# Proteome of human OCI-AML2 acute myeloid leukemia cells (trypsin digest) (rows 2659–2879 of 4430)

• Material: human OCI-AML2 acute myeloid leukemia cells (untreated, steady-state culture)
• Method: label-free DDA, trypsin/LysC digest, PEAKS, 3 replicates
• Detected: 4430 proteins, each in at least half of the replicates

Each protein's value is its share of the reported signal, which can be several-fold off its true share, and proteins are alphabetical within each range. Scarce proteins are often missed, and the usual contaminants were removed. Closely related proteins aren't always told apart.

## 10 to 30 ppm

| gene | name |
| --- | --- |
| ABCC4 | ATP-binding cassette sub-family C member 4 |
| ACOX1 | Peroxisomal acyl-coenzyme A oxidase 1 |
| ACTL6A | Actin-like protein 6A |
| AGAP3 | Arf-GAP with GTPase, ANK repeat and PH domain-containing protein 3 |
| AGK | Acylglycerol kinase, mitochondrial |
| AKT2 | RAC-beta serine/threonine-protein kinase |
| APOE | Apolipoprotein E |
| ARID1A | AT-rich interactive domain-containing protein 1A |
| ARPC1A | Actin-related protein 2/3 complex subunit 1A |
| ASAH1 | Acid ceramidase |
| ATP6V1F | V-type proton ATPase subunit F |
| ATXN7L3B | Ataxin-7-like protein 3B |
| B3GAT3 | Galactosylgalactosylxylosylprotein 3-beta-glucuronosyltransferase 3 |
| BIRC6 | Dual E2 ubiquitin-conjugating enzyme/E3 ubiquitin-protein ligase BIRC6 |
| BLOC1S3 | Biogenesis of lysosome-related organelles complex 1 subunit 3 |
| C15orf40 | UPF0235 protein C15orf40 |
| CCDC25 | Coiled-coil domain-containing protein 25 |
| CCDC6 | Coiled-coil domain-containing protein 6 |
| CDK13 | Cyclin-dependent kinase 13 |
| CDKAL1 | Threonylcarbamoyladenosine tRNA methylthiotransferase |
| CELF1 | CUGBP Elav-like family member 1 |
| CENPF | Centromere protein F |
| CEP350 | Centrosome-associated protein 350 |
| CGAS | Cyclic GMP-AMP synthase |
| CGREF1 | Cell growth regulator with EF hand domain protein 1 |
| CHD3 | Chromodomain-helicase-DNA-binding protein 3 |
| CHD8 | Chromodomain-helicase-DNA-binding protein 8 |
| CIAO2B | Cytosolic iron-sulfur assembly component 2B |
| CIB1 | Calcium and integrin-binding protein 1 |
| CISD2 | CDGSH iron-sulfur domain-containing protein 2 |
| CNOT9 | CCR4-NOT transcription complex subunit 9 |
| COA3 | Cytochrome c oxidase assembly factor 3 homolog, mitochondrial |
| CPSF4 | Cleavage and polyadenylation specificity factor subunit 4 |
| CRTAP | Cartilage-associated protein |
| CSNK1E | Casein kinase I isoform epsilon |
| CUTA | Protein CutA |
| DAD1 | Dolichyl-diphosphooligosaccharide--protein glycosyltransferase subunit DAD1 |
| DHFR | Dihydrofolate reductase |
| DNAJC19 | Mitochondrial import inner membrane translocase subunit TIM14 |
| DOP1B | Protein DOP1B |
| DPP3 | Dipeptidyl peptidase 3 |
| DR1 | Protein Dr1 |
| EED | Polycomb protein EED |
| EEF2K | Eukaryotic elongation factor 2 kinase |
| ENOPH1 | Enolase-phosphatase E1 |
| ERCC3 | General transcription and DNA repair factor IIH helicase/translocase subunit XPB |
| ERGIC2 | Endoplasmic reticulum-Golgi intermediate compartment protein 2 |
| EXOC1 | Exocyst complex component 1 |
| EXOC7 | Exocyst complex component 7 |
| FAM136A | Protein FAM136A |
| FASTKD2 | FAST kinase domain-containing protein 2, mitochondrial |
| FKBP15 | FK506-binding protein 15 |
| FLII | Protein flightless-1 homolog |
| FRYL | Protein furry homolog-like |
| GCC2 | GRIP and coiled-coil domain-containing protein 2 |
| GFI1 | Zinc finger protein Gfi-1 |
| GGA1 | ADP-ribosylation factor-binding protein GGA1 |
| GMFB | Glia maturation factor beta |
| GNE | Bifunctional UDP-N-acetylglucosamine 2-epimerase/N-acetylmannosamine kinase |
| GNPDA1 | Glucosamine-6-phosphate deaminase 1 |
| GOLGA5 | Golgin subfamily A member 5 |
| GOPC | Golgi-associated PDZ and coiled-coil motif-containing protein |
| GPAA1 | GPI-anchor transamidase component GPAA1 |
| GPATCH8 | G patch domain-containing protein 8 |
| HECTD3 | E3 ubiquitin-protein ligase HECTD3 |
| HELB | DNA helicase B |
| HERC1 | Probable E3 ubiquitin-protein ligase HERC1 |
| HMG20A | High mobility group protein 20A |
| HMGN5 | High mobility group nucleosome-binding domain-containing protein 5 |
| HTT | Huntingtin |
| ICAM2 | Intercellular adhesion molecule 2 |
| IFT27 | Intraflagellar transport protein 27 homolog |
| IL17RA | Interleukin-17 receptor A |
| INTS11 | Integrator complex subunit 11 |
| INTS2 | Integrator complex subunit 2 |
| IRF3 | Interferon regulatory factor 3 |
| ISCU | Iron-sulfur cluster assembly enzyme ISCU |
| KAT8 | Histone acetyltransferase KAT8 |
| KIF21B | Kinesin-like protein KIF21B |
| KLC4 | Kinesin light chain 4 |
| KPNA6 | Importin subunit alpha-7 |
| LAMTOR2 | Ragulator complex protein LAMTOR2 |
| LAMTOR3 | Ragulator complex protein LAMTOR3 |
| LARP4 | La-related protein 4 |
| LIN28B | Protein lin-28 homolog B |
| LRRC8D | Volume-regulated anion channel subunit LRRC8D |
| LUZP1 | Leucine zipper protein 1 |
| LXN | Latexin |
| MAP4K2 | Mitogen-activated protein kinase kinase kinase kinase 2 |
| MAPK14 | Mitogen-activated protein kinase 14 |
| MAPRE2 | Microtubule-associated protein RP/EB family member 2 |
| MBLAC2 | Acyl-coenzyme A thioesterase MBLAC2 |
| MED1 | Mediator of RNA polymerase II transcription subunit 1 |
| MED15 | Mediator of RNA polymerase II transcription subunit 15 |
| METTL14 | N(6)-adenosine-methyltransferase non-catalytic subunit METTL14 |
| MGA | MAX gene-associated protein |
| MGAT1 | Alpha-1,3-mannosyl-glycoprotein 2-beta-N-acetylglucosaminyltransferase |
| MGAT2 | Alpha-1,6-mannosyl-glycoprotein 2-beta-N-acetylglucosaminyltransferase |
| MIDEAS | Mitotic deacetylase-associated SANT domain protein |
| MIF4GD | MIF4G domain-containing protein |
| MLKL | Mixed lineage kinase domain-like protein |
| MMRN1 | Multimerin-1 |
| MRM3 | rRNA methyltransferase 3, mitochondrial |
| MRPL18 | Large ribosomal subunit protein uL18m |
| MRPL28 | Large ribosomal subunit protein bL28m |
| MRPL53 | Large ribosomal subunit protein mL53 |
| MRPL58 | Large ribosomal subunit protein mL62 |
| MRPL9 | Large ribosomal subunit protein bL9m |
| MRPS18A | Large ribosomal subunit protein mL66 |
| MRPS26 | Small ribosomal subunit protein mS26 |
| MT1F | Metallothionein-1F |
| MTARC1 | Mitochondrial amidoxime-reducing component 1 |
| MTMR9 | Myotubularin-related protein 9 |
| MYD88 | Myeloid differentiation primary response protein MyD88 |
| NACC1 | Nucleus accumbens-associated protein 1 |
| NBAS | NBAS subunit of NRZ tethering complex |
| NCAPH | Condensin complex subunit 2 |
| NDUFB8 | NADH dehydrogenase [ubiquinone] 1 beta subcomplex subunit 8, mitochondrial |
| NEDD1 | Protein NEDD1 |
| NOB1 | RNA-binding protein NOB1 |
| NOL7 | U3 small nucleolar RNA-associated protein NOL7 |
| NUDT19 | Acyl-coenzyme A diphosphatase NUDT19 |
| NUMB | Protein numb homolog |
| ORC6 | Origin recognition complex subunit 6 |
| OTUD4 | OTU domain-containing protein 4 |
| PARL | Presenilin-associated rhomboid-like protein, mitochondrial |
| PBXIP1 | Pre-B-cell leukemia transcription factor-interacting protein 1 |
| PHF23 | PHD finger protein 23 |
| PLEKHM2 | Pleckstrin homology domain-containing family M member 2 |
| PLOD1 | Procollagen-lysine,2-oxoglutarate 5-dioxygenase 1 |
| PMS2 | Mismatch repair endonuclease PMS2 |
| POGZ | Pogo transposable element with ZNF domain |
| POLR3D | DNA-directed RNA polymerase III subunit RPC4 |
| PPP1CC | Serine/threonine-protein phosphatase PP1-gamma catalytic subunit |
| PPP1R2 | Protein phosphatase inhibitor 2 |
| PPP2R1B | Serine/threonine-protein phosphatase 2A 65 kDa regulatory subunit A beta isoform |
| PPP4R3B | Serine/threonine-protein phosphatase 4 regulatory subunit 3B |
| PRKAR2B | cAMP-dependent protein kinase type II-beta regulatory subunit |
| PRMT3 | Protein arginine N-methyltransferase 3 |
| PRPS1 | Ribose-phosphate pyrophosphokinase 1 |
| PSTPIP2 | Proline-serine-threonine phosphatase-interacting protein 2 |
| PTGFRN | Prostaglandin F2 receptor negative regulator |
| PTGS1 | Prostaglandin G/H synthase 1 |
| PUM1 | Pumilio homolog 1 |
| PYCR1 | Pyrroline-5-carboxylate reductase 1, mitochondrial |
| RAB4A | Ras-related protein Rab-4A |
| RABEPK | Rab9 effector protein with kelch motifs |
| RALBP1 | RalA-binding protein 1 |
| RASA2 | Ras GTPase-activating protein 2 |
| RBM6 | RNA-binding protein 6 |
| RBMXL1 | RNA binding motif protein, X-linked-like-1 |
| REEP4 | Receptor expression-enhancing protein 4 |
| REPIN1 | DNA-binding protein REPIN1 |
| RETSAT | All-trans-retinol 13,14-reductase |
| RFT1 | Man(5)GlcNAc(2)-PP-dolichol translocation protein RFT1 |
| RHEB | GTP-binding protein Rheb |
| RNF126 | E3 ubiquitin-protein ligase RNF126 |
| RO60 | RNA-binding protein RO60 |
| RPS19BP1 | Active regulator of SIRT1 |
| RRM2 | Ribonucleoside-diphosphate reductase subunit M2 |
| RSBN1 | Lysine-specific demethylase 9 |
| SAP130 | Histone deacetylase complex subunit SAP130 |
| SAP30BP | SAP30-binding protein |
| SATB2 | DNA-binding protein SATB2 |
| SBNO1 | Protein strawberry notch homolog 1 |
| SCAF1 | Splicing factor, arginine/serine-rich 19 |
| SCML2 | Sex comb on midleg-like protein 2 |
| SDCBP | Syntenin-1 |
| SDE2 | Splicing regulator SDE2 |
| SEC24B | Protein transport protein Sec24B |
| SENP3 | Sentrin-specific protease 3 |
| SETDB1 | Histone-lysine N-methyltransferase SETDB1 |
| SIRT6 | NAD-dependent protein deacylase sirtuin-6 |
| SKIC2 | Superkiller complex protein 2 |
| SLC25A19 | Mitochondrial thiamine pyrophosphate carrier |
| SLC39A14 | Metal cation symporter ZIP14 |
| SMYD5 | Protein-lysine N-trimethyltransferase SMYD5 |
| SON | Protein SON |
| SPOUT1 | 28S rRNA (uridine-N(3))-methyltransferase |
| SS18 | Protein SSXT |
| STAU1 | Double-stranded RNA-binding protein Staufen homolog 1 |
| STX5 | Syntaxin-5 |
| STXBP3 | Syntaxin-binding protein 3 |
| SYNGR2 | Synaptogyrin-2 |
| TACC3 | Transforming acidic coiled-coil-containing protein 3 |
| TDRD7 | Tudor domain-containing protein 7 |
| THG1L | Probable tRNA(His) guanylyltransferase |
| THOC3 | THO complex subunit 3 |
| TMED3 | Transmembrane emp24 domain-containing protein 3 |
| TMED8 | Protein TMED8 |
| TMX4 | Thioredoxin-related transmembrane protein 4 |
| TNFAIP8 | Tumor necrosis factor alpha-induced protein 8 |
| TOMM6 | Mitochondrial import receptor subunit TOM6 homolog |
| TPD52L2 | Tumor protein D54 |
| TPRKB | EKC/KEOPS complex subunit TPRKB |
| TRAPPC2L | Trafficking protein particle complex subunit 2-like protein |
| TRIM38 | E3 ubiquitin-protein ligase TRIM38 |
| TRIM65 | E3 ubiquitin-protein ligase TRIM65 |
| TRRAP | Transformation/transcription domain-associated protein |
| TTI2 | TELO2-interacting protein 2 |
| TTK | Dual specificity protein kinase TTK |
| TUBGCP3 | Gamma-tubulin complex component 3 |
| TUT1 | Speckle targeted PIP5K1A-regulated poly(A) polymerase |
| TXNIP | Thioredoxin-interacting protein |
| UAP1 | UDP-N-acetylhexosamine pyrophosphorylase |
| UGDH | UDP-glucose 6-dehydrogenase |
| UNK | RING finger protein unkempt homolog |
| UQCC2 | Ubiquinol-cytochrome c reductase complex assembly factor 2 |
| UTP23 | rRNA-processing protein UTP23 homolog |
| VPS33A | Vacuolar protein sorting-associated protein 33A |
| WASHC4 | WASH complex subunit 4 |
| YJU2 | Splicing factor YJU2 |
| YTHDF3 | YTH domain-containing family protein 3 |
| ZC3H7B | Zinc finger CCCH domain-containing protein 7B |
| ZC3HC1 | Zinc finger C3HC-type protein 1 |
| ZCCHC8 | Zinc finger CCHC domain-containing protein 8 |
| ZFAND6 | AN1-type zinc finger protein 6 |
| ZFP91 | E3 ubiquitin-protein ligase ZFP91 |
| ZMYM4 | Zinc finger MYM-type protein 4 |
| ZNF22 | Zinc finger protein 22 |
| ZNF326 | DBIRD complex subunit ZNF326 |